Title: Equus caballus CAP1 Adenylyl cyclase-associated protein

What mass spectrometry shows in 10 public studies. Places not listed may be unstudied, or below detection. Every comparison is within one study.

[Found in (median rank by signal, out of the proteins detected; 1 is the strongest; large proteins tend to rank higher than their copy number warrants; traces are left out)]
myofibroblasts  #130 of 3200 (1 study)
common digital extensor tendon  #240 of 3800 (1 study)
dental pulp  #120 of 880 (1 study)
superficial digital flexor tendon  #300 of 4600 (1 study)
deep digital flexor tendon  #310 of 3900 (1 study)
endometrium  #410 of 2000 (1 study)
synovial fluid  #270 of 670 (1 study)
right ventricle  #840 of 4600 (1 study)
seminal plasma  #330 of 550 (1 study)
articular cartilage  #960 of 3000 (1 study)
right atrium  #1200 of 3900 (2 studies, 710 to 1700)
left ventricle  #1300 of 3600 (2 studies, 960 to 1700)
left atrium  #1300 of 3100 (3 studies, 720 to 1400)